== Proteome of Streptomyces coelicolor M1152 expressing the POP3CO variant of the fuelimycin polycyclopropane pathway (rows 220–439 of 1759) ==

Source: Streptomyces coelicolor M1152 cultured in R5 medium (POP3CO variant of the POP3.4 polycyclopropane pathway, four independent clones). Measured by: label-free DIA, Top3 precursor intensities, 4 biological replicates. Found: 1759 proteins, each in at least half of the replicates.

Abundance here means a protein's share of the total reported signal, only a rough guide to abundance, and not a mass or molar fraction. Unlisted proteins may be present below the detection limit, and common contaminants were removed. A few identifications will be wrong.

Rank	Gene	Protein	Share (%)
220	SCO1849	Cobalamin biosynthesis protein	0.1
221	ffh	Signal recognition particle protein	0.1
222	dnaN	DNA polymerase III subunit beta	0.1
223	SCO5777	Glutamate uptake system ATP-binding protein	0.1
224	SCO3659	Uncharacterized protein	0.1
225	pyrH	Uridylate kinase	0.1
226	upp	Uracil phosphoribosyltransferase	0.1
227	ppa	Inorganic pyrophosphatase	0.1
228	SCO0525	Uncharacterized protein	0.1
229	SCO3420	Putative aldehyde dehydrogenase	0.1
230	SCO3051	Acyl-CoA dehydrogenase	0.1
231	SCO5679	Putative aldehyde dehydrogenase	0.1
232	SCO6148	Uncharacterized protein	0.1
233	dapD	2,3,4,5-tetrahydropyridine-2,6-dicarboxylate N-succinyltransferase	0.1
234	SCO5822	Putative DNA gyrase subunit B	0.1
235	ileS	Isoleucine--tRNA ligase	0.099
236	rpsS	30S ribosomal protein S19	0.099
237	SCO4958	Cystathionine gamma-synthase	0.098
238	SCO0546	Pyruvate carboxylase	0.097
239	SCO2158	Putative kinase	0.097
240	pgk	Phosphoglycerate kinase	0.097
241	SCO6451	Putative substrate binding protein	0.097
242	prcB	Proteasome subunit beta	0.096
243	SCO5262	Putative dehydrogenase	0.096
244	SCO4921	Putative acyl-CoA carboxylase complex A subunit	0.095
245	SCO5479	Oligopeptide ABC transporter ATP-binding protein	0.095
246	gatB	Aspartyl/glutamyl-tRNA(Asn/Gln) amidotransferase subunit B	0.095
247	prs	Ribose-phosphate pyrophosphokinase	0.095
248	rplK	50S ribosomal protein L11	0.094
249	SCO6531	Putative ATP/GTP binding protein	0.093
250	SCO3317	Putative uroporphyrin-III C-methyltransferase/uroporphyrinogen-III synthase	0.093
251	SCO5204	UPF0182 protein SCO5204	0.092
252	SCO5806	Uncharacterized protein	0.092
253	SCO6164	Uncharacterized protein	0.09
254	SCO7040	Glyceraldehyde-3-phosphate dehydrogenase	0.09
255	SCO5111	Putative GTP-binding protein	0.089
256	ptsI	Phosphoenolpyruvate-protein phosphotransferase	0.089
257	ilvE	Probable branched-chain-amino-acid aminotransferase	0.089
258	SCO6026	Fatty acid oxidation complex alpha-subunit	0.088
259	SCO2008	Putative branched chain amino acid binding protein	0.088
260	SCO3013	Putative two-component system response regulator	0.088
261	SCO5199	Uncharacterized protein	0.088
262	SCO3092	Putative oxidoreductase	0.087
263	SCO1477	Putative flavoprotein homologue (Partial)	0.087
264	purM	Phosphoribosylformylglycinamidine cyclo-ligase	0.086
265	pgi2	Glucose-6-phosphate isomerase 2	0.085
266	rsbV	Anti-sigma-B factor antagonist	0.085
267	pdxS	Pyridoxal 5'-phosphate synthase subunit PdxS	0.085
268	tri1	Tricorn protease homolog 1	0.085
269	SCO1676	Putative peptidase	0.085
270	ftsZ	Cell division protein FtsZ	0.083
271	SCO1798	Putative ABC transporter ATP-binding subunit	0.082
272	SCO0975	6-phosphogluconate dehydrogenase, decarboxylating	0.082
273	hup1	DNA-binding protein HU 1	0.082
274	rpsF	30S ribosomal protein S6	0.081
275	SCO6008	Probable transcriptional repressor protein	0.081
276	hemE	Uroporphyrinogen decarboxylase	0.08
277	SCO2241	Probable glutamine synthetase (EC 6.3.1.2)	0.08
278	ctaD1	Probable cytochrome c oxidase subunit 1-alpha	0.08
279	SCO5535	Putative carboxyl transferase	0.08
280	SCO4614	UPF0234 protein SCO4614	0.08
281	mca	Mycothiol S-conjugate amidase	0.08
282	infA	Translation initiation factor IF-1	0.079
283	menG	Demethylmenaquinone methyltransferase	0.079
284	serS	Serine--tRNA ligase	0.079
285	SCO3822	Uncharacterized protein	0.079
286	SCO1073	Putative hydrogenase	0.079
287	SCO1511	Uncharacterized protein	0.079
288	SCO7443	Phosphoglucomutase	0.079
289	SCO4580	Putative fumarylacetoacetase	0.079
290	SCO5389	Uncharacterized protein	0.078
291	SCO6198	Putative secreted protein	0.078
292	carB	Carbamoyl-phosphate synthase large chain	0.078
293	ychF	Ribosome-binding ATPase YchF	0.078
294	topA	DNA topoisomerase 1	0.077
295	fabH1	3-oxoacyl-[acyl-carrier-protein] synthase 3 protein 1	0.076
296	SCO6160	Putative SecDF protein-export membrane protein	0.076
297	cysA	Putative cystathionine gamma-lyase	0.076
298	rpsQ	30S ribosomal protein S17	0.076
299	SCO3903	Uncharacterized protein	0.076
300	SCO6800	2-amino-3-ketobutyrate coenzyme A ligase	0.076
301	murG	UDP-N-acetylglucosamine--N-acetylmuramyl-(pentapeptide) pyrophosphoryl-undecaprenol N-acetylglucosamine transferase	0.075
302	SCO3196	Putative fructose-specific permease	0.075
303	ctaC	Probable cytochrome c oxidase subunit 2	0.075
304	gatA	Glutamyl-tRNA(Gln) amidotransferase subunit A	0.075
305	argS	Arginine--tRNA ligase	0.074
306	afsQ1	Transcriptional regulatory protein AfsQ1	0.074
307	SCO5032	Alkyl hydroperoxide reductase	0.074
308	guaA	GMP synthase [glutamine-hydrolyzing]	0.073
309	SCO5169	Putative ATP-binding protein	0.073
310	SCO2196	Putative integral membrane protein	0.073
311	rpmA	50S ribosomal protein L27	0.073
312	SCO3912	Putative beta-lactamase	0.073
313	SCO7324	Putative regulatory protein	0.072
314	SCO5385	Putative 3-hydroxybutyryl-coA dehydrogenase	0.071
315	prfB	Peptide chain release factor 2	0.071
316	SCO6551	Putative oxidoreductase	0.071
317	aroC	Chorismate synthase	0.071
318	SCO6341	Putative exonuclease	0.071
319	rplX	50S ribosomal protein L24	0.07
320	SCO2774	Acyl-CoA dehydrogenase	0.07
321	SCO5444	Alpha-1,4 glucan phosphorylase	0.07
322	nuoG	NADH-quinone oxidoreductase subunit G	0.069
323	xylA	Xylose isomerase	0.069
324	SCO5537	Putative ATP/GTP binding protein	0.069
325	purC	Phosphoribosylaminoimidazole-succinocarboxamide synthase	0.068
326	lepA	Elongation factor 4	0.068
327	SCO6010	Probable ABC-transport system ATP binding protein	0.068
328	rplI	50S ribosomal protein L9	0.068
329	SCO3808	Uncharacterized protein	0.067
330	metG	Methionine--tRNA ligase	0.067
331	SCO2593	Uncharacterized protein	0.067
332	SCO5869	Uncharacterized protein	0.067
333	SCO4559	Putative electron transfer oxidoreductase	0.066
334	SCO5135	Ferredoxin	0.066
335	rplV	50S ribosomal protein L22	0.066
336	mshC	L-cysteine:1D-myo-inositol 2-amino-2-deoxy-alpha-D-glucopyranoside ligase	0.065
337	SCO7404	Uncharacterized protein	0.065
338	SCO6753	Putative nucleotide sugar-1-phosphate transferase	0.065
339	purD	Phosphoribosylamine--glycine ligase	0.064
340	SCO4930	Putative enoyl-CoA hydratase	0.064
341	SCO2390	3-oxoacyl-[acyl-carrier-protein] synthase 2	0.064
342	trpS2	Tryptophan--tRNA ligase 2	0.064
343	SCO7073	Uncharacterized protein	0.064
344	SCO5261	Putative malate oxidoreductase	0.063
345	rplY	50S ribosomal protein L25	0.063
346	SCO1591	Putative 3-hydroxyacyl-CoA dehydrogenase	0.063
347	ssb2	Single-stranded DNA-binding protein 2	0.063
348	SCO2692	Putative repetative protein	0.063
349	SCO3077	Putative cystathionine beta-synthase	0.063
350	SCO1222	Uncharacterized protein	0.062
351	SCO0769	Putative oxidoreductase	0.062
352	dxs2	1-deoxy-D-xylulose-5-phosphate synthase 2	0.062
353	atpC	ATP synthase epsilon chain	0.062
354	SCO2988	UDP-glucose 4-epimerase	0.062
355	SCO3375	Putative Lsr2-like protein	0.062
356	SCO3622	Putative aminotransferase	0.062
357	f42a		0.062
358	Pop4	Acyl-CoA thioesterase II	0.061
359	SCO3904	Uncharacterized protein	0.061
360	SCO1087	Putative aldolase	0.061
361	SCO5551	Uncharacterized protein	0.061
362	pheS	Phenylalanine--tRNA ligase alpha subunit	0.06
363	ribH	6,7-dimethyl-8-ribityllumazine synthase	0.06
364	gpmI	2,3-bisphosphoglycerate-independent phosphoglycerate mutase	0.059
365	SCO2884	Putative cytochrome P450	0.059
366	alc	Probable allantoicase	0.059
367	SCO1116	Uncharacterized protein	0.059
368	SCO3058	Putative dipeptidase	0.059
369	nadE	NH(3)-dependent NAD(+) synthetase	0.059
370	SCO7057	Putative esterase	0.058
371	SCO5145	Uncharacterized protein	0.058
372	SCO4295	Cold shock protein	0.058
373	SCO1850	Putative chelatase	0.058
374	rph	Ribonuclease PH	0.058
375	SCO4509	Uncharacterized protein	0.058
376	SCO2168	Uncharacterized protein	0.058
377	SCO6740	Putative D-amino acid oxidase	0.058
378	SCO6622	Putative ATP/GTP binding protein	0.057
379	clpP1	ATP-dependent Clp protease proteolytic subunit 1	0.057
380	SCO3307	Uncharacterized protein	0.057
381	rplN	50S ribosomal protein L14	0.057
382	SCO4240	ABC transporter ATP-binding protein	0.057
383	SCO1082	Putative electron transfer flavoprotein, beta subunit	0.057
384	hisS	Histidine--tRNA ligase	0.057
385	hisG	ATP phosphoribosyltransferase	0.056
386	SCO0247	Uncharacterized protein	0.056
387	SCO4490	Putative decarboxylase SCD69.10	0.056
388	SCO5355	Threonine synthase	0.055
389	SCO6593	Uncharacterized protein	0.055
390	SCO2614	Folylpolyglutamate synthase	0.055
391	SCO6732	Putative fatty acid oxidative multifunctional enzyme	0.055
392	SCO2847	Putative oxidoreductase	0.055
393	SCO4505	Cold shock protein	0.055
394	SCO1858	Uncharacterized protein	0.055
395	dapA2	4-hydroxy-tetrahydrodipicolinate synthase 2	0.055
396	pyrG	CTP synthase	0.054
397	SCO3009	Uncharacterized protein	0.054
398	SCO6606	Uncharacterized protein	0.054
399	ectD	Ectoine dioxygenase	0.054
400	SCO5544	Histidine kinase	0.054
401	cofD	2-phospho-L-lactate transferase	0.053
402	SCO2013	Putative two-component system response regulator	0.053
403	SCO3286	Putative secreted protein	0.053
404	SCO1304	Uncharacterized protein	0.053
405	SCO4091	Putative DNA-binding protein	0.053
406	ahpD	Alkyl hydroperoxide reductase AhpD	0.053
407	SCO3407	Uncharacterized protein	0.053
408	lipA	Lipoyl synthase	0.052
409	SCO1546	Putative aminotransferase	0.052
410	SCO6493	Uncharacterized protein	0.052
411	SCO0681	Putative ferredoxin/ferredoxin-NADP reductase (Putative secreted protein)	0.052
412	msrA	Peptide methionine sulfoxide reductase MsrA	0.051
413	SCO3956	Putative ABC transporter ATP-binding protein	0.051
414	SCO1428	Acyl-CoA dehydrogenase	0.051
415	ung2	Uracil-DNA glycosylase 2	0.051
416	SCO6166	Uncharacterized protein	0.051
417	SCO7580	Uncharacterized protein	0.05
418	SCO7469	Phenylacetate-coenzyme A ligase	0.05
419	nusG	Transcription termination/antitermination protein NusG	0.05
420	SCO4359	Putative ABC transport system ATP-binding protein	0.05
421	SCO5116	Putative peptide transport system ATP-binding subunit	0.049
422	uvrA	UvrABC system protein A	0.049
423	SCO6482	Uncharacterized protein	0.049
424	aroB	3-dehydroquinate synthase	0.049
425	SCO6488	Putative acyl-peptide hydrolase	0.049
426	pfkA2	ATP-dependent 6-phosphofructokinase 2	0.049
427	ndk	Nucleoside diphosphate kinase	0.049
428	SCO6827	Polyketide synthase	0.049
429	SCO3079	Putative thiolase	0.049
430	SCO0999	Superoxide dismutase	0.049
431	eno2	Enolase 2	0.049
432	SCO1489	Putative DNA-binding protein	0.048
433	SCO2594	Exopolysaccharide phosphotransferase SCO2594	0.048
434	SCO3147	Putative ABC transporter ATP-binding subunit	0.048
435	priA	Phosphoribosyl isomerase A	0.048
436	SCO2770	Agmatinase	0.048
437	SCO4228	Phosphate-specific transport system accessory protein PhoU	0.048
438	SCO4595	Putative oxidoreductase	0.048
439	SCO5711	Riboflavin biosynthesis protein	0.048